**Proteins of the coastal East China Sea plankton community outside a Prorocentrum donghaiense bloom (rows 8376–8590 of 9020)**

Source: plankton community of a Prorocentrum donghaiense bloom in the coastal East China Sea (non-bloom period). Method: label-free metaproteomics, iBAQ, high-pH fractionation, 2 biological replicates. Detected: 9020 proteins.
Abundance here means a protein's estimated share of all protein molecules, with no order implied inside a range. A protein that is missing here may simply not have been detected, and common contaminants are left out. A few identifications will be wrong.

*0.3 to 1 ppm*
* CL10225.Contig8_All (1-318 295 1248 cytosolic fructose-1,6-bisphosphatase) from Euglena gracilis
* CL1044.Contig1_All (1-385 7 1161 chloroplast O-acetyl-serine lyase) from Karlodinium veneficum
* CL11409.Contig3_All (1-661 30 2012 hypothetical protein THAOC_03076) from Thalassiosira oceanica
* CL11455.Contig3_All (1-394 146 1327 predicted protein) from Micromonas sp. RCC299
* CL128.Contig2_All (1-628 1 1884 hypothetical protein GUITHDRAFT_64148) from Guillardia theta
* CL13048.Contig3_All (1-518 128 1681 UDP glucose-starch glycosyl transferase, PPC-targeted) from Guillardia theta
* CL13522.Contig2_All (1-257 2 772 hypothetical protein EMIHUDRAFT_104746) from Emiliania huxleyi
* CL13688.Contig3_All (1-191 607 1179 hypothetical protein AURANDRAFT_65075) from Aureococcus anophagefferens
* CL13697.Contig3_All (1-811 5 2437 hypothetical protein SORBIDRAFT_03g010040) from Sorghum bicolor
* CL13703.Contig1_All (1-423 964 2232 conserved protein with diacylglycerol kinase catalytic domain protein) from Nannochloropsis gaditana
* CL14103.Contig2_All (1-453 67 1425 Adaptor protein complex 3 subunit MU) from Guillardia theta
* CL14260.Contig4_All (1-516 140 1687 Alcohol dehydrogenase superfamily, zinc-type) from Ostreococcus tauri
* CL14652.Contig2_All (1-659 129 2105 hypothetical protein SPRG_05259) from Saprolegnia parasitica
* CL15985.Contig3_All (1-563 120 1808 SM/Sec1-family protein) from Physcomitrella patens
* CL17080.Contig4_All (1-773 1 2319 Armadillo-like helical) from Nannochloropsis gaditana
* CL1747.Contig1_All (1-297 17 907 hypothetical protein CHLNCDRAFT_34300) from Chlorella variabilis
* CL1793.Contig2_All (1-854 557 3118 PREDICTED: ATP-dependent RNA helicase DHX36-like) from Zea mays
* CL18097.Contig2_All (1-268 41 844 predicted protein) from Physcomitrella patens
* CL18236.Contig7_All (1-573 241 1959 predicted protein) from Micromonas sp. RCC299
* CL18548.Contig1_All (1-244 2 733 small subunit ribosomal protein S3Ae, cytoplasmic) from Guillardia theta
* CL21219.Contig1_All (1-1158 256 3729 pyruvate carboxylase-like protein) from Thalassiosira pseudonana
* CL2146.Contig3_All (1-1158 377 3850 PREDICTED: putative phospholipid-transporting ATPase 4-like isoform X1) from Glycine max
* CL23924.Contig1_All (1-759 182 2458 predicted protein) from Thalassiosira pseudonana
* CL24114.Contig2_All (1-620 2 1861 PREDICTED: DEAD-box ATP-dependent RNA helicase 40-like) from Brachypodium distachyon
* CL24301.Contig3_All (1-581 111 1853 Chain A, Crystal Structure Of The Chlamydomonas Ift70 And Ift52 Complex)
* CL24369.Contig2_All (1-2016 166 6213 predicted protein) from Thalassiosira pseudonana
* CL24418.Contig2_All (1-517 365 1915 hypothetical protein VOLCADRAFT_76143) from Volvox carteri
* CL25008.Contig3_All
* CL25681.Contig1_All from Karlodinium veneficum
* CL27515.Contig2_All (1-426 57 1334 hypothetical protein Tb10.6k15.3460) from Alexandrium fundyense
* CL27613.Contig2_All (1-417 32 1282 alpha tubulin) from Ectocarpus siliculosus
* CL28794.Contig2_All (1-275 125 949 PREDICTED: erlin-2-B isoform X2) from Musa acuminata
* CL2998.Contig6_All (1-1641 4358 9280 fibrocystin-like protein) from Chlamydomonas reinhardtii
* CL30067.Contig3_All (1-515 55 1599 hypothetical protein EMIHUDRAFT_64233) from Emiliania huxleyi
* CL30079.Contig2_All
* CL30268.Contig2_All (1-406 306 1523 predicted protein) from Micromonas sp. RCC299
* CL30466.Contig2_All (1-531 163 1755 ABC1-domain-containing protein) from Coccomyxa subellipsoidea
* CL3291.Contig3_All (1-738 38 2251 hypothetical protein GUITHDRAFT_165325) from Guillardia theta
* CL33036.Contig2_All (1-397 91 1281 hypothetical protein EMIHUDRAFT_421529) from Emiliania huxleyi
* CL34017.Contig9_All (1-345 160 1194 hypothetical protein PPTG_09465) from Phytophthora parasitica
* CL34054.Contig4_All (1-486 57 1514 Calciumdependent protein kinase putative) from Albugo laibachii
* CL35524.Contig2_All (1-164 38 529 PREDICTED: 60S ribosomal protein L12-2-like) from Brassica rapa
* CL35783.Contig3_All (1-394 1 1182 glucan phosphorylase) from Guillardia theta
* CL37320.Contig2_All
* CL37463.Contig2_All (1-398 74 1267 predicted protein) from Chlamydomonas reinhardtii
* CL38050.Contig3_All (1-550 395 2044 hypothetical protein AURANDRAFT_51995) from Aureococcus anophagefferens
* CL38911.Contig1_All
* CL39373.Contig1_All (1-703 15 2123 predicted protein) from Micromonas sp. RCC299
* CL39708.Contig2_All (1-106 38 355 hypothetical protein THAPSDRAFT_19622) from Thalassiosira pseudonana
* CL3983.Contig1_All (1-692 84 2159 PREDICTED: putative leucine-rich repeat-containing protein DDB_G0290503-like) from Setaria italica
* CL40010.Contig1_All (1-668 108 2111 hypothetical protein THAOC_21493) from Thalassiosira oceanica
* CL4170.Contig1_All (1-396 73 1260 hypothetical protein THAOC_33621) from Thalassiosira oceanica
* CL4177.Contig2_All (1-465 87 1481 hypothetical protein L914_03820) from Phytophthora parasitica
* CL42461.Contig3_All (1-392 118 1293 conserved hypothetical protein) from Karlodinium veneficum
* CL42541.Contig1_All (1-709 22 2148 predicted protein) from Ostreococcus lucimarinus
* CL42926.Contig2_All (1-227 163 843 hypothetical protein THAOC_03118, partial) from Thalassiosira oceanica
* CL4376.Contig2_All (1-168 3 506 predicted protein) from Chlamydomonas reinhardtii
* CL4458.Contig4_All (1-313 670 1608 hypothetical protein GUITHDRAFT_120907) from Guillardia theta
* CL44694.Contig1_All (1-584 20 1771 predicted protein) from Micromonas sp. RCC299
* CL45020.Contig3_All (1-403 13 1221 Glycoside hydrolase, catalytic domain) from Ostreococcus tauri
* CL45671.Contig1_All (1-263 3 791 predicted protein) from Physcomitrella patens
* CL47333.Contig3_All (1-156 66 533 unknown protein) from Heterocapsa triquetra
* CL4737.Contig3_All
* CL4750.Contig1_All (1-210 10 639 hypothetical protein SPRG_02985) from Saprolegnia parasitica
* CL5017.Contig3_All (1-257 17 787 RL8, ribosomal protein 8) from Thalassiosira pseudonana
* CL51303.Contig3_All (1-771 67 2379 Pre-rRNA-processing protein TSR1-like protein) from Auxenochlorella protothecoides
* CL53743.Contig2_All (1-913 1037 3775 Pre-mRNA-splicing factor ATP-dependent RNA helicase PRP16) from Auxenochlorella protothecoides
* CL54272.Contig2_All (1-161 12 494 thylakoid protein) from Galdieria sulphuraria
* CL5474.Contig7_All_1
* CL54905.Contig4_All (1-608 297 2120 predicted protein) from Micromonas sp. RCC299
* CL5514.Contig6_All (1-781 123 2465 unnamed protein product) from Chondrus crispus
* CL55376.Contig2_All (1-400 199 1398 hypothetical protein EMIHUDRAFT_230887) from Emiliania huxleyi
* CL55916.Contig1_All (1-567 73 1773 hypothetical protein THAOC_11182, partial) from Thalassiosira oceanica
* CL56660.Contig1_All (1-411 236 1468 hypothetical protein EMIHUDRAFT_114993) from Emiliania huxleyi
* CL5687.Contig2_All (1-110 8 337 hypothetical protein THAOC_03022) from Thalassiosira oceanica
* CL57239.Contig2_All (1-722 14 2179 Aminoglycoside phosphotransferase) from Ostreococcus tauri
* CL57372.Contig3_All (1-3473 1137 11555 dynein heavy chain) from Ectocarpus siliculosus
* CL57877.Contig2_All (1-355 77 1141 hypothetical protein SPRG_13486) from Saprolegnia parasitica
* CL58116.Contig2_All (1-451 105 1457 hypothetical protein SELMODRAFT_438930) from Selaginella moellendorffii
* CL5940.Contig2_All (1-365 61 1155 arylsulfatase) from Phaeodactylum tricornutum
* CL59685.Contig2_All (1-349 67 1113 hypothetical protein PHYSODRAFT_320320) from Phytophthora sojae
* CL5993.Contig4_All (1-749 135 2381 hypothetical protein AURANDRAFT_72359) from Aureococcus anophagefferens
* CL60588.Contig2_All (1-612 10 1845 unnamed protein product) from Blastocystis hominis
* CL6141.Contig3_All (1-1813 108 5546 PREDICTED: DNA-directed RNA polymerase II subunit RPB1-like) from Fragaria vesca
* CL61746.Contig1_All (1-215 42 686 rab family GTPase) from Selaginella moellendorffii
* CL62052.Contig2_All (1-398 876 2069 predicted protein) from Phaeodactylum tricornutum
* CL622.Contig1_All (1-183 64 612 PREDICTED: uncharacterized protein LOC103998497) from Musa acuminata
* CL62784.Contig1_All (1-709 161 2287 hypothetical protein AURANDRAFT_54067, partial) from Aureococcus anophagefferens
* CL62830.Contig4_All (1-285 71 925 hypothetical protein) from Alexandrium fundyense
* CL63229.Contig1_All (1-243 61 789 small subunit ribosomal protein S6e, cytoplasmic) from Guillardia theta
* CL63913.Contig2_All (1-748 202 2445 PREDICTED: elongation factor G, chloroplastic-like) from Setaria italica
* CL6413.Contig4_All (1-271 1 813 H or Na translocating Ftype putative) from Albugo laibachii
* CL6453.Contig1_All (1-536 10 1617 predicted protein) from Thalassiosira pseudonana
* CL64674.Contig9_All (1-300 34 933 hypothetical protein THAOC_30677) from Thalassiosira oceanica
* CL66509.Contig2_All (1-159 367 843 predicted protein) from Phaeodactylum tricornutum
* CL66589.Contig3_All (1-429 110 1396 phosphoserine aminotransferase) from Chlamydomonas reinhardtii
* CL67580.Contig2_All (1-454 206 1567 CAMK/CDPK protein kinase) from Aphanomyces astaci
* CL67818.Contig2_All
* CL68294.Contig2_All (1-445 120 1454 hypothetical protein H310_04606) from Aphanomyces invadans
* CL68700.Contig3_All (1-2008 4 6027 Dynein heavy chain family dynein heavy chain) from Ectocarpus siliculosus
* CL7618.Contig13_All (1-251 6 758 PREDICTED: clathrin heavy chain 1) from Nicotiana sylvestris
* CL7949.Contig1_All (1-323 41 1009 predicted protein) from Hordeum vulgare
* CL8055.Contig3_All (1-2576 2 7729 hypothetical protein PHYSODRAFT_486395) from Phytophthora sojae
* CL8378.Contig2_All (1-195 754 1338 hypothetical protein EMIHUDRAFT_427647) from Emiliania huxleyi
* CL8787.Contig3_All (1-686 94 2151 Adaptor protein complex 3 subunit delta, partial) from Guillardia theta
* CL9223.Contig6_All (1-176 23 550 chloroplast light harvesting complex protein) from Heterocapsa triquetra
* CL9309.Contig1_All (1-355 106 1170 hypothetical protein JCGZ_26257) from Jatropha curcas
* CL9443.Contig1_All (1-409 100 1326 acyl-CoA dehydrogenase) from Bathycoccus prasinos
* CL9562.Contig6_All (1-300 162 1061 hypothetical protein POPTR_0003s20880g) from Populus trichocarpa
* CL9820.Contig1_All (1-885 113 2767 hypothetical protein PHYSODRAFT_353035) from Phytophthora sojae
* Unigene100657_All
* Unigene101065_All (1-467 168 1568 hypothetical protein MIMGU_mgv1a003417mg) from Erythranthe guttata
* Unigene103586_All (1-250 3 752 methyltransferase-like protein) from Karlodinium veneficum
* Unigene104443_All (1-308 231 1154 hypothetical protein VOLCADRAFT_106506) from Volvox carteri
* Unigene104751_All (1-376 119 1246 hypothetical protein CHLNCDRAFT_48441) from Chlorella variabilis
* Unigene107437_All (1-332 49 1044 glyceraldehyde-3-phosphate dehydrogenase) from Saprolegnia parasitica
* Unigene118615_All (1-405 333 1547 hypothetical protein EMIHUDRAFT_215597) from Emiliania huxleyi
* Unigene118779_All (1-515 1 1545 T-complex protein 1, alpha subunit) from Phytophthora parasitica
* Unigene119839_All (1-601 299 2101 hypothetical protein EMIHUDRAFT_438409) from Emiliania huxleyi
* Unigene120340_All (1-388 32 1195 PREDICTED: zinc-metallopeptidase, peroxisomal-like) from Brachypodium distachyon
* Unigene122080_All (1-312 91 1026 hypothetical protein SELMODRAFT_161898) from Selaginella moellendorffii
* Unigene123497_All
* Unigene129360_All (1-194 31 612 PREDICTED: 60S ribosomal protein L9-1-like) from Nicotiana sylvestris
* Unigene131692_All
* Unigene131916_All (1-819 2 2458 hypothetical protein THAOC_35252) from Thalassiosira oceanica
* Unigene136795_All from Symbiodinium sp. C3
* Unigene142779_All (1-319 105 1061 hypothetical protein H257_13146) from Aphanomyces astaci
* Unigene147462_All (1-201 139 741 NADH dehydrogenase (ubiquinone)) from Ectocarpus siliculosus
* Unigene152639_All (1-210 1 630 cell division cycle protein 48) from Emiliania huxleyi
* Unigene155216_All (1-231 166 858 predicted protein) from Phaeodactylum tricornutum
* Unigene156978_All (1-530 150 1739 calcium-dependent protein) from Nannochloropsis gaditana
* Unigene158913_All (1-440 191 1510 hypothetical protein AURANDRAFT_26376) from Aureococcus anophagefferens
* Unigene159934_All (1-262 92 877 hypothetical protein EMIHUDRAFT_359542) from Emiliania huxleyi
* Unigene160276_All (1-465 3 1397 actin-binding FH2 (formin-like) protein) from Medicago truncatula
* Unigene162442_All (1-332 192 1187 hypothetical protein GUITHDRAFT_158114) from Guillardia theta
* Unigene163228_All (1-418 9 1262 similar to U3 small nucleolar RNA interacting protein 2) from Ectocarpus siliculosus
* Unigene163229_All (1-211 182 814 hypothetical protein EMIHUDRAFT_61541, partial) from Emiliania huxleyi
* Unigene165601_All
* Unigene173136_All (1-699 31 2127 predicted protein) from Thalassiosira pseudonana
* Unigene173861_All (1-212 38 673 predicted protein) from Thalassiosira pseudonana
* Unigene176759_All (1-528 136 1719 hypothetical protein H310_04198) from Aphanomyces invadans
* Unigene177268_All (1-266 818 1615 predicted protein) from Chlamydomonas reinhardtii
* Unigene177608_All (1-431 180 1472 predicted protein) from Physcomitrella patens
* Unigene179328_All (1-363 58 1146 PREDICTED: probable protein S-acyltransferase 7) from Nicotiana tomentosiformis
* Unigene179456_All (1-171 165 677 hypothetical protein EMIHUDRAFT_252078) from Emiliania huxleyi
* Unigene180994_All (1-121 86 448 hypothetical protein EMIHUDRAFT_427958) from Emiliania huxleyi
* Unigene181007_All
* Unigene185412_All (1-252 12 767 gamma-butyrobetaine hydroxylase) from Emiliania huxleyi
* Unigene1855_All (1-657 189 2159 predicted protein) from Physcomitrella patens
* Unigene1870_All (1-433 335 1633 hypothetical protein AURANDRAFT_33640) from Aureococcus anophagefferens
* Unigene188762_All
* Unigene189862_All (1-353 84 1142 hypothetical protein GUITHDRAFT_92461) from Guillardia theta
* Unigene196308_All
* Unigene20386_All
* Unigene20924_All (1-1325 152 4126 flagellar associated protein) from Chlamydomonas reinhardtii
* Unigene21478_All (1-269 3 809 cell division protein FtsH) from Chondrus crispus
* Unigene22042_All (1-464 40 1431 alanine transaminase) from Gloiopeltis furcata
* Unigene2263_All (1-516 143 1690 hypothetical protein AURANDRAFT_70521) from Aureococcus anophagefferens
* Unigene23046_All (1-510 123 1652 arylsulfatase) from Phaeodactylum tricornutum
* Unigene23727_All (1-442 658 1983 hypothetical protein H257_15617) from Aphanomyces astaci
* Unigene23987_All
* Unigene24550_All from Ectocarpus siliculosus
* Unigene25394_All
* Unigene26414_All (1-379 21 1157 hypothetical protein AURANDRAFT_71581) from Aureococcus anophagefferens
* Unigene289325_All (1-305 2 916 PREDICTED: GDP-mannose 4,6-dehydratase-like, partial) from Cucumis sativus
* Unigene29754_All (1-262 42 827 hypothetical protein, variant) from Phytophthora parasitica
* Unigene3030_All (1-316 20 967 hypothetical protein SORBIDRAFT_08g000930) from Sorghum bicolor
* Unigene31861_All (1-259 108 884 hypothetical protein)
* Unigene33945_All (1-868 41 2644 predicted protein) from Thalassiosira pseudonana
* Unigene40418_All (1-621 240 2102 hypothetical protein, variant) from Aphanomyces invadans
* Unigene410914_All (1-170 1 510 photosystem ii 11 kd protein) from Nannochloropsis gaditana
* Unigene41186_All (1-510 4 1533 precursor of cyclase lycopene beta cyclase) from Phaeodactylum tricornutum
* Unigene4183_All (1-220 311 970 Aldose 1-epimerase) from Auxenochlorella protothecoides
* Unigene422210_All (1-951 326 3178 ABC cassette-containing protein) from Thalassiosira pseudonana
* Unigene42301_All (1-272 976 1791 hypothetical protein EMIHUDRAFT_366857) from Emiliania huxleyi
* Unigene429521_All (1-183 2 550 hypothetical protein GUITHDRAFT_150645) from Guillardia theta
* Unigene43591_All (1-308 194 1117 hypothetical protein F444_21682) from Phytophthora parasitica
* Unigene442496_All
* Unigene44576_All
* Unigene44694_All (1-556 29 1696 predicted protein) from Micromonas sp. RCC299
* Unigene46681_All (1-228 21 704 hypothetical protein MICPUN_108009) from Micromonas sp. RCC299
* Unigene491252_All (1-231 31 723 unnamed protein product) from Blastocystis hominis
* Unigene499366_All (1-387 1 1161 hypothetical protein THAOC_09034, partial) from Thalassiosira oceanica
* Unigene50100_All (1-148 23 466 40S ribosomal protein S18) from Phytophthora parasitica
* Unigene52548_All
* Unigene5261_All (1-816 111 2558 glycosyltransferase family 66 protein) from Micromonas pusilla
* Unigene5296_All (1-535 164 1768 hypothetical protein EMIHUDRAFT_461965) from Emiliania huxleyi
* Unigene5336_All (1-449 281 1627 PREDICTED: LOW QUALITY PROTEIN: calcium-dependent protein kinase 29-like) from Cucumis sativus
* Unigene57501_All (1-287 82 942 hypothetical protein SDRG_13283) from Saprolegnia diclina
* Unigene59620_All (1-350 1798 2847 hypothetical protein EMIHUDRAFT_439215) from Emiliania huxleyi
* Unigene60411_All (1-1068 75 3278 hypothetical protein PHYSODRAFT_556845) from Phytophthora sojae
* Unigene60578_All (1-771 51 2363 PREDICTED: DEAD-box ATP-dependent RNA helicase 13) from Eucalyptus grandis
* Unigene60611_All (1-537 12 1622 conserved unknown protein) from Ectocarpus siliculosus
* Unigene60864_All (1-875 219 2843 hypothetical protein AURANDRAFT_53176, partial) from Aureococcus anophagefferens
* Unigene61666_All (1-679 141 2177 P-loop containing nucleoside triphosphate hydrolase protein) from Coccomyxa subellipsoidea
* Unigene62780_All
* Unigene63928_All (1-269 112 918 hypothetical protein AURANDRAFT_59995) from Aureococcus anophagefferens
* Unigene68366_All (1-358 88 1161 gdp-d-mannose 4,6-dehydratase) from Thalassiosira pseudonana
* Unigene71261_All
* Unigene74740_All
* Unigene76430_All (1-449 64 1410 GTP-binding elongation factor EF-Tu/EF-1A) from Helicosporidium sp. ATCC 50920
* Unigene78004_All (1-214 78 719 Kinase interacting (KIP1-like) family protein) from Arabidopsis thaliana
* Unigene780_All (1-496 275 1762 predicted protein) from Physcomitrella patens
* Unigene80625_All (1-196 183 770 hypothetical protein SDRG_12356) from Saprolegnia diclina
* Unigene82072_All (1-478 251 1684 predicted protein) from Micromonas sp. RCC299
* Unigene84957_All (1-289 136 1002 hypothetical protein EMIHUDRAFT_63935) from Emiliania huxleyi
* Unigene87276_All (1-313 33 971 hypothetical protein GUITHDRAFT_162993) from Guillardia theta
* Unigene88037_All (1-284 57 908 mitochondrial tricarboxylate transporter-like protein 2) from Karlodinium veneficum
* Unigene92023_All (1-565 1 1695 predicted protein) from Thalassiosira pseudonana
* Unigene96860_All (1-252 153 908 hypothetical protein THAOC_08963) from Thalassiosira oceanica
* Unigene97840_All (1-348 1 1044 EF-1 alpha-like protein) from Heterocapsa triquetra
* Unigene98264_All (1-186 87 644 hypothetical protein CHLNCDRAFT_56085) from Chlorella variabilis
* Unigene98328_All (1-242 177 902 hypothetical protein GUITHDRAFT_113194) from Guillardia theta
* Unigene98416_All_1
* Unigene98800_All (1-388 97 1260 eukaryotic initiation factor 4A-III, putative) from Phytophthora infestans